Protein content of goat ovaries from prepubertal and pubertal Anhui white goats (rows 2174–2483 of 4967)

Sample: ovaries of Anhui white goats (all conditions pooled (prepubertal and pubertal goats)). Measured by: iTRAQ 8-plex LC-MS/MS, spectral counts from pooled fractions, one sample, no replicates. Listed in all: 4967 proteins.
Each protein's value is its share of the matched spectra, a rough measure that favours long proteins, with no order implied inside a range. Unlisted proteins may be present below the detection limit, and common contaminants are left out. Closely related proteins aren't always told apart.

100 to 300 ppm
Symbol	Protein id	Name
A0A452EXX6	A0A452EXX6	Nucleoporin NDC1
A0A8C2NSC4	A0A8C2NSC4	Unconventional myosin-Va
A0A8C2NWF6	A0A8C2NWF6	DnaJ homolog subfamily C member 3
A0A8C2PGL3	A0A8C2PGL3	Arginyl-tRNA--protein transferase 1
A0A8C2QVF3	A0A8C2QVF3	NEDD8 ultimate buster 1
A0A8C2QWG8	A0A8C2QWG8	Serotransferrin
A0A8C2R0Z7	A0A8C2R0Z7	Xylulose kinase
A0A8C2RBZ4	A0A8C2RBZ4	Large ribosomal subunit protein uL11m
A0A8C2RXI0	A0A8C2RXI0	Serine palmitoyltransferase 1
ABCF3	A0A452F523	ATP binding cassette subfamily F member 3
AQR	A0A452G2P2	RNA helicase aquarius
BAIAP2	A0A452EZA6	BAR/IMD domain-containing adapter protein 2
BID	A0A452EKQ3	BH3-interacting domain death agonist
CARS2	A0A452F5K7	cysteine--tRNA ligase
CD163	A0A452ERU6	Scavenger receptor cysteine-rich type 1 protein M130
CDK5RAP3	A0A452G2V5	CDK5 regulatory subunit associated protein 3
CEP170	A0A452G858	Centrosomal protein of 170 kDa
COG1	A0A452ELU3	Conserved oligomeric Golgi complex subunit 1
COG4	A0A452F1K2	Conserved oligomeric Golgi complex subunit 4
CORO7	A0A452E3T5	Coronin
CSNK2A2	A0A452FFM4	Casein kinase II subunit alpha
CYB5R1	A0A452ELR9	NADH-cytochrome b5 reductase
DBT	A0A452EV54	Dihydrolipoamide acetyltransferase component of pyruvate dehydrogenase complex
DHX29	A0A8C2P8Z6	ATP-dependent RNA helicase DHX29
DIDO1	A0A452E3P8	Death-inducer obliterator 1
DIS3L2	A0A8C2N9K9	DIS3-like exonuclease 2
DKC1	A0A452F0B0	H/ACA ribonucleoprotein complex subunit DKC1
EIF6	A0A452E7Q2	Eukaryotic translation initiation factor 6
FAF2	A0A452FNC1	FAS-associated factor 2
FBLIM1	A0A452F2G3	Filamin-binding LIM protein 1
FERMT3	A0A452FWI5	FERM domain containing kindlin 3
FNBP1L	A0A452ENN6	Formin-binding protein 1-like
GAK	A0A452ERR8	Cyclin G associated kinase
GEMIN5	A0A452G6F9	Gem-associated protein 5
GMDS	A0A452F185	GDP-mannose 4,6 dehydratase
GNA11	A0A452EAW5	Guanine nucleotide-binding protein subunit alpha
GNA14	A0A452FH09	Guanine nucleotide-binding protein subunit alpha
GOLM2	A0A452FXT8	Protein GOLM2
GPD1L	A0A452E8U3	Glycerol-3-phosphate dehydrogenase
GSK3A	A0A452GAY2	[tau protein] kinase
GSTK1	A0A452FE48	Glutathione S-transferase kappa
HNRNPLL	A0A452FB66	Heteroous nuclear ribonucleoprotein L like
INPP5B	A0A452E8A1	Type II inositol 1,4,5-trisphosphate 5-phosphatase
IRF2BPL	A0A452E5Y3	Interferon regulatory factor 2 binding protein like
IRGQ	A0A452E2B2	Immunity related GTPase Q
ITPR3	A0A452DXH8	Inositol 1,4,5-trisphosphate receptor
KIF13B	A0A452E9J1	Kinesin family member 13B
LOC102179380	A0A452EIK9	Medium-chain specific acyl-CoA dehydrogenase, mitochondrial
LOC102188159	A0A8C2RF45	cyclin-dependent kinase
MARK1	A0A452F6G8	Serine/threonine-protein kinase MARK1
MEAK7	A0A452FQ52	MTOR-associated protein MEAK7
MRC1	A0A452FV13	Macrophage mannose receptor 1
MRI1	A0A8C2RHG7	Methylthioribose-1-phosphate isomerase
MYO6	A0A452F5D9	Unconventional myosin-VI
NCAPD2	A0A452ERH9	Condensin complex subunit 1
NDUFAF7	A0A452FZV4	Protein arginine methyltransferase NDUFAF7
NF1	A0A452E5L8	Neurofibromin
NTAN1	A0A452EP51	N-terminal asparagine amidase
NUMB	A0A452F060	Protein numb homolog
OSBPL1A	A0A452DL29	Oxysterol-binding protein
PADI2	A0A452F1S1	Protein-arginine deiminase
PDK3	A0A452E6M1	Protein-serine/threonine kinase
PELP1	A0A452G925	Proline, glutamate and leucine rich protein 1
PIGT	A0A452FI42	Phosphatidylinositol glycan anchor biosynthesis class T
POGZ	A0A452FDF9	Pogo transposable element with ZNF domain
POLR1A	A0A452F461	DNA-directed RNA polymerase subunit
PPCS	A0A452FQX0	Phosphopantothenate--cysteine ligase
PPM1B	A0A452FM61	Protein phosphatase 1B
PPWD1	A0A452EC11	Peptidylprolyl isomerase domain and WD repeat-containing protein 1
PRPF4	A0A452FYU7	U4/U6 small nuclear ribonucleoprotein Prp4
PTPRM	A0A452EPU8	protein-tyrosine-phosphatase
RAB31	A0A452DK42	RAB31, member RAS onco family
RASA1	A0A452EK87	Ras GTPase-activating protein 1
RBM45	A0A452E530	RNA-binding protein 45
RNF31	A0A452G9V5	E3 ubiquitin-protein ligase RNF31
RSL1D1	A0A452F5X4	Ribosomal L1 domain-containing protein 1
RUFY1	A0A452G2M1	RUN and FYVE domain-containing protein 1
SH3BP1	A0A452ELA6	SH3 domain binding protein 1
SIN3A	A0A452FFS1	Paired amphipathic helix protein Sin3a
SNX18	A0A452FH19	Sorting nexin
SPCS2	A0A452E4E8	Signal peptidase complex subunit 2
SRRM1	A0A452EMP7	Serine/arginine repetitive matrix protein 1
STBD1	A0A452EA11	Starch-binding domain-containing protein 1
TACC1	A0A8C2Y323	Transforming acidic coiled-coil containing protein 1
TAP1	A0A452FKY6	Antigen peptide transporter 1
TBC1D24	A0A452F6B2	TBC1 domain family member 24
TBL3	A0A452DVP0	Transducin beta-like protein 3
TERF2	A0A452FZ10	Telomeric repeat-binding factor 2
TFIP11	A0A452EYY0	Tuftelin-interacting protein 11
THBS4	A0A452FYF5	Thrombospondin-4
TRNT1	A0A452DTL2	CCA tRNA nucleotidyltransferase 1, mitochondrial
TTC1	A0A452EBU0	Tetratricopeptide repeat protein 1
TWF2	A0A452EMB1	Twinfilin actin binding protein 2
UBE2O	A0A452G267	(E3-independent) E2 ubiquitin-conjugating enzyme
UBE3A	A0A452F0U5	Ubiquitin-protein ligase E3A
USP24	A0A452FHX9	Ubiquitin carboxyl-terminal hydrolase 24
WDR37	A0A452FIF2	WD repeat-containing protein 37
XAB2	A0A452E8N3	Pre-mRNA-splicing factor SYF1
XRCC1	A0A452FF47	DNA repair protein XRCC1
ZC3H15	A0A8C2PHL7	Zinc finger CCCH domain-containing protein 15
ZC3H4	A0A452EJI5	Zinc finger CCCH domain-containing protein 4
ZPR1	A0A452EKT0	Zinc finger protein ZPR1

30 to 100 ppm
Gene	Accession	Protein
A0A452EPW9	A0A452EPW9	SRCR domain-containing protein
A0A452F5J7	A0A452F5J7	VPS10 domain-containing receptor SorCS2
A0A452G5J4	A0A452G5J4	RecF/RecN/SMC N-terminal domain-containing protein
A0A8C2NZJ8	A0A8C2NZJ8	Crooked neck-like protein 1
A0A8C2PDD2	A0A8C2PDD2	UDENN domain-containing protein
A0A8C2R220	A0A8C2R220	RRM domain-containing protein
A0A8C2R5P2	A0A8C2R5P2	Ubiquitin carboxyl-terminal hydrolase
A0A8C2RAJ2	A0A8C2RAJ2	Selenocysteine lyase
A0A8C2RCD5	A0A8C2RCD5	Hemopexin
A0A8C2SF74	A0A8C2SF74	Spectrin repeat containing nuclear envelope protein 2
A0A8C2Y446	A0A8C2Y446	G-patch domain-containing protein
ABI1	A0A452EPM3	Abl interactor 1
ABR	A0A452FVU2	Active breakpoint cluster region-related protein
ACOX3	A0A452EQC3	Acyl-coenzyme A oxidase
ADAM10	A0A452DUH9	Disintegrin and metalloproteinase domain-containing protein 10
AFG2A	A0A452E383	ATPase family gene 2 protein homolog A
AK4	A0A8C2QT98	Adenylate kinase 4, mitochondrial
AK5	A0A8C2NXP4	Adenylate kinase isoenzyme 5
ALYREF	A0A452F0E9	Aly/REF export factor
ANTXR2	A0A452EEY6	Anthrax toxin receptor
AP1M1	A0A452EPZ2	AP-1 complex subunit mu-1
APRT	A0A452F5W4	Adenine phosphoribosyltransferase
ARFGAP2	A0A452DQA6	ADP-ribosylation factor GTPase-activating protein 2
ARHGEF17	A0A452DML9	Rho guanine nucleotide exchange factor 17
ARHGEF6	A0A452DK22	Rac/Cdc42 guanine nucleotide exchange factor 6
ARHGEF7	A0A452G6V9	Rho guanine nucleotide exchange factor 7
ARMC6	A0A452FPZ1	Armadillo repeat-containing protein 6
ASPSCR1	A0A452FPZ2	ASPSCR1 tether for SLC2A4, UBX domain containing
B3GLCT	A0A452EUN7	Beta-1,3-glucosyltransferase
BCAS2	A0A452FNL6	Pre-mRNA-splicing factor SPF27
BCKDHA	A0A452G3Z3	2-oxoisovalerate dehydrogenase subunit alpha
BPHL	A0A8C2SIE7	Biphenyl hydrolase like
BUD31	A0A452EQF8	Protein BUD31 homolog
BZW2	A0A452FEP4	eIF5-mimic protein 1
C11orf68	A0A452DSU0	Chromosome 11 open reading frame 68
C1QBP	A0A452GBK7	Complement component 1 Q subcomponent-binding protein, mitochondrial
CA4	A0A452G7Y5	Carbonic anhydrase 4
CASKIN2	A0A452FKC2	Caskin-2
CCDC124	A0A452F5P2	Coiled-coil domain containing 124
CCDC25	A0A452DR98	Coiled-coil domain-containing protein 25
CD44	A0A452FJA8	CD44 antigen
CDH13	A0A452E7H1	Cadherin-13
CDK2	A0A452DTW9	Cyclin-dependent kinase 2
CDKN2C	A0A452F547	Cyclin-dependent kinase 4 inhibitor C
CHD6	A0A452F1D1	Chromodomain helicase DNA binding protein 6
CHGA	A0A452ERA2	Chromogranin-A
CLDN15	A0A8C2RIW7	Mitochondrial fission 1 protein
CLPP	A0A452FS09	ATP-dependent Clp protease proteolytic subunit
COPG2	A0A452E3J9	Coatomer subunit gamma
CPN2	A0A452E6J5	Carboxypeptidase N subunit 2
CTSB	H9B8T9	Cathepsin B
CTSH	A0A060INS8	Pro-cathepsin H
CYP27A1	A0A452G1F9	Cytochrome P450 family 27 subfamily A member 1
DBI	A0A8C2XT85	Acyl-CoA-binding protein
DCTN4	A0A452FUI0	Dynactin subunit 4
DHDH	A0A452F3V6	Trans-1,2-dihydrobenzene-1,2-diol dehydrogenase
DHRS11	A0A8C2RT50	Dehydrogenase/reductase SDR family member 11
DIP2A	A0A452DTX9	Disco interacting A
DIS3	A0A452ERC0	Exosome complex exonuclease RRP44
DNAJA3	A0A452F0Y6	DnaJ homolog subfamily A member 3, mitochondrial
DTX3L	A0A452FV64	E3 ubiquitin-protein ligase
EEF2K	A0A452E2Z6	Eukaryotic elongation factor 2 kinase
EEFSEC	A0A452FKK8	Selenocysteine-specific elongation factor
EGFR	A0A452FET4	Receptor protein-tyrosine kinase
EIF2B4	A0A8C2P2C5	Translation initiation factor eIF2B subunit delta
EIF3H	A0A8C2S966	Eukaryotic translation initiation factor 3 subunit H
EIPR1	A0A8C2PMK7	EARP and GARP complex-interacting protein 1
EMILIN3	A0A452FSR5	Elastin microfibril interfacer 3
EML1	A0A452EXS9	EMAP like 1
ENOPH1	A0A452FUP0	Enolase-phosphatase E1
EPB41L3	A0A452FVG7	Protein 4.1
ERMP1	A0A8C2Y0L2	Endoplasmic reticulum metallopeptidase 1
FES	A0A452EZ52	Tyrosine-protein kinase
FLRT2	A0A452DW06	Fibronectin leucine rich transmembrane protein 2
FNDC3B	A0A452FV79	Fibronectin type III domain-containing protein 3B
FOXK1	A0A452FGJ6	Forkhead box protein K1
FXR1	A0A452EZC4	RNA-binding protein FXR1
GAA	A0A452EV92	Lysosomal alpha-glucosidase
GALNT2	A0A452E4W7	Polypeptide N-acetylgalactosaminyltransferase
GGT1	A0A452EZ57	Glutathione hydrolase
GLMN	A0A452FT31	Glomulin, FKBP associated protein
GMPPB	A0A8C2SJL2	mannose-1-phosphate guanylyltransferase
GNS	P50426	N-acetylglucosamine-6-sulfatase
GOPC	A0A452F2M0	Golgi-associated PDZ and coiled-coil motif-containing protein
GPx4	C7EXB8	Glutathione peroxidase
GRPEL1	A0A452G6S6	GrpE protein homolog
GUCY1A1	A0A452EN26	Guanylate cyclase soluble subunit alpha-1
GUCY1B1	A0A452FAW8	Guanylate cyclase soluble subunit beta-1
HERC4	A0A452EC60	Probable E3 ubiquitin-protein ligase HERC4
HMBS	A0A452EFN8	hydroxymethylbilane synthase
HMGCL	A0A8C2SJ63	Hydroxymethylglutaryl-CoA lyase, mitochondrial
HSPA14	A0A8C2R3H5	Heat shock 70 kDa protein 14
HTRA1	A0A452EPY1	Serine protease HTRA1
IST1	A0A452DRI6	IST1 homolog
KIFBP	A0A452DK96	KIF-binding protein
KLC4	A0A452E4U9	Kinesin light chain
LGALS3	A0A452E8A4	Galectin
LOC102172689	A0A452E8Z2	Importin subunit alpha
LOC102176495	A0A452DL13	Annexin
LOC102179516	A0A452DXK9	Small ribosomal subunit protein uS12
LOC102183974	A0A452F0S5	Complement component C8 gamma chain
LOC102186381	A0A452EFS9	Large ribosomal subunit protein eL34
LRRC40	A0A452F127	Leucine-rich repeat-containing protein 40
LSM6	A0A452E3D7	U6 snRNA-associated Sm-like protein LSm6
LTBP3	A0A452FUD2	Latent-transforming growth factor beta-binding protein 3
LYPLA2	A0A452GAP6	palmitoyl-protein hydrolase
ME2	A0A452DMC0	Malic enzyme
MPP1	A0A452ELI7	55 kDa erythrocyte membrane protein
MTMR2	A0A452EY77	Phosphatidylinositol-3,5-bisphosphate 3-phosphatase MTMR2
MTX1	A0A8C2N5D0	Metaxin-1
NAA50	A0A8C2NAP5	N-alpha-acetyltransferase 50
NCOR2	A0A452E1G4	Nuclear receptor corepressor 2
NDUFB10	A0A452F225	NADH dehydrogenase [ubiquinone] 1 beta subcomplex subunit 10
NDUFB11	A0A452E8A3	NADH dehydrogenase [ubiquinone] 1 beta subcomplex subunit 11, mitochondrial
NEDD4	A0A452F271	E3 ubiquitin-protein ligase
NENF	A0A452G0B4	Neudesin
NFIA	A0A452E7P0	Nuclear factor 1
NOVA2	A0A452E496	NOVA alternative splicing regulator 2
NRAS	A0A8C2RMB5	NRAS proto-onco, GTPase
NUCKS1	A0A452ERP6	Nuclear casein kinase and cyclin dependent kinase substrate 1
NUDCD1	A0A452GBN4	NudC domain-containing protein 1
NUP58	A0A8C2QUP8	Nucleoporin 58
OPTN	A0A452F2F0	Optineurin
OSGEP	A0A8C2RNZ7	N(6)-L-threonylcarbamoyladenine synthase
OXR1	A0A452FDS1	Oxidation resistance protein 1
PDCD6	A0A452DVP8	Programmed cell death protein 6
PGM3	A0A452EYK0	Phosphoacetylglucosamine mutase
PGRMC2	A0A452FP89	Membrane-associated progesterone receptor component 1
PHF2	A0A452EMH5	Lysine-specific demethylase PHF2
PIK3R1	A0A452FGW5	Phosphatidylinositol 3-kinase regulatory subunit alpha
PLEKHO2	A0A452G3W5	Pleckstrin homology domain containing O2
PLOD2	A0A452F4Y4	Procollagen-lysine,2-oxoglutarate 5-dioxygenase 2
POLD1	A0A452F6S3	DNA polymerase
PPM1A	A0A452FPD7	Protein phosphatase 1A
PPM1G	A0A452DQH5	Protein phosphatase 1G
PPP2R5E	A0A452G2S7	Serine/threonine-protein phosphatase 2A 56 kDa regulatory subunit
PPP6R3	A0A452FE65	Protein phosphatase 6 regulatory subunit 3
PRCP	A0A452E757	Lysosomal Pro-X carboxypeptidase
PRKRA	A0A452EQR5	Interferon-inducible double-stranded RNA-dependent protein kinase activator A
PSMB10	A0A452FTN0	Proteasome subunit beta
PSMD14	A0A452G6T9	26S proteasome non-ATPase regulatory subunit 14
PTPRA	A0A452F1J7	Receptor-type tyrosine-protein phosphatase alpha
PTPRC	A0A452FNU6	Receptor-type tyrosine-protein phosphatase C
PTRH2	A0A452E2A9	Peptidyl-tRNA hydrolase 2, mitochondrial
QNG1	A0A452FIJ0	Queuosine 5'-phosphate N-glycosylase/hydrolase
RAP2B	A0A452E9E7	Ras-related protein Rap-2
RAPGEF2	A0A452G444	Rap guanine nucleotide exchange factor 2
RBM22	A0A452ESB3	Pre-mRNA-splicing factor RBM22
RCC1	A0A452G9R9	Regulator of chromosome condensation
REEP5	A0A452FH01	Receptor expression-enhancing protein
RHOT1	A0A452ERV0	Mitochondrial Rho GTPase
RING1	A0A452ERJ5	E3 ubiquitin-protein ligase RING1
ROR2	A0A452G3A2	Receptor tyrosine kinase like orphan receptor 2
RPA3	A0A452FTD7	Replication protein A 14 kDa subunit
RPL18	A0A452F069	Ribosomal protein L18
RPS26	A0A452ELE6	40S ribosomal protein S26
RRAGC	A0A452ELF2	Ras-related GTP-binding protein
RRAS2	A0A452FJ51	RAS related 2
RTCA	A0A452F7T8	RNA 3'-terminal phosphate cyclase
SCARB2	A0A452EI55	Scavenger receptor class B member 2
SCCPDH	A0A452FNC0	Saccharopine dehydrogenase-like oxidoreductase
SEH1L	A0A8C2PCS1	Nucleoporin SEH1
SERPINB5	A0A452E653	Serpin B5
SH3BGRL	A0A452E7R7	SH3 domain-binding glutamic acid-rich-like protein
SH3PXD2B	A0A452EZU4	SH3 and PX domain-containing protein 2B
SHC1	A0A8C2Y073	SHC-transforming protein 1
SLC12A4	A0A452G615	Solute carrier family 12 member 4
SLC25A13	A0A452FNG3	Solute carrier family 25 member 13
SMOC1	A0A452E8Q4	SPARC related modular calcium binding 1
SMPD4	A0A452ES99	Sphingomyelin phosphodiesterase 4
SNRPD3	A0A452DKT5	Small nuclear ribonucleoprotein Sm D3
SNTB1	A0A452G859	Syntrophin beta 1
SPTLC2	A0A452FLI5	serine C-palmitoyltransferase
SRSF4	A0A452FLL1	Serine and arginine rich splicing factor 4
STAM	A0A452DQV2	Signal transducing adaptor molecule
STIM1	A0A452F0Z6	Stromal interaction molecule 1
STK38	A0A452E4G5	non-specific serine/threonine protein kinase
STX2	A0A8C2RLG4	Syntaxin 2
SUPV3L1	A0A452DKW9	ATP-dependent RNA helicase SUPV3L1, mitochondrial
TAP2	A0A452F245	Antigen peptide transporter 2
TBCE	A0A452F825	Tubulin-specific chaperone E
TECR	A0A452FDQ1	Very-long-chain enoyl-CoA reductase
TFAM	A0A452EMY0	Transcription factor A, mitochondrial
THSD4	A0A8C2R960	Thrombospondin type 1 domain containing 4
TIMM8A	A0A452F357	Mitochondrial import inner membrane translocase subunit
TMED2	A0A8C2QZJ7	Transmembrane p24 trafficking protein 2
TMED4	A0A452FBP1	Transmembrane p24 trafficking protein 4
TMTC3	A0A452DU52	Protein O-mannosyl-transferase TMTC3
TP53RK	A0A452G6K2	non-specific serine/threonine protein kinase
TSC22D1	A0A452EC52	TSC22 domain family protein 1
TSNAX	A0A452EAM4	Translin-associated protein X
TXNDC17	A0A452E8Q5	Thioredoxin domain-containing protein 17
UBA3	A0A452ENQ2	NEDD8-activating enzyme E1 catalytic subunit
UBA7	A0A452E718	Ubiquitin like modifier activating enzyme 7
UBE2L3	A0A452DLH9	E2 ubiquitin-conjugating enzyme
UBE2Z	A0A452DQ27	Ubiquitin-conjugating enzyme E2 Z
UBXN6	A0A8C2P745	UBX domain-containing protein 6
USP39	A0A452FH76	Ubiquitin carboxyl-terminal hydrolase 39
USP48	A0A452FST5	Ubiquitin carboxyl-terminal hydrolase 48
VPS18	A0A452FYQ4	Vacuolar protein sorting-associated protein 18 homolog
VPS25	A0A452ES90	Vacuolar protein-sorting-associated protein 25
VPS50	A0A452EEJ7	VPS50 subunit of EARP/GARPII complex
WDR5	A0A452FU07	WD repeat domain 5
XPO4	A0A452EUI0	Exportin-4
YES1	A0A452DK39	Tyrosine-protein kinase
YTHDF3	A0A452G7E6	YTH domain-containing family protein
ZNF326	A0A452F042	DBIRD complex subunit ZNF326
ZW10	A0A452G5F9	Centromere/kinetochore protein zw10 homolog